## Iron-sulfur cluster assembly 2 (A0A3Q3A8P1) in Gallus gallus

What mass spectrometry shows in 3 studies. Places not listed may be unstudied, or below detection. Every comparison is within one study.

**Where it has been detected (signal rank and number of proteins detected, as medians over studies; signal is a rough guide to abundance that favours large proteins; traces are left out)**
- bursa of Fabricius (Gallus gallus with Reticuloendotheliosis virus); no. 2800 of 5600 (1 study)
- midbrain; no. 2900 of 5800 (1 study)
- chondrogenic micromass culture; no. 3100 of 5900 (1 study)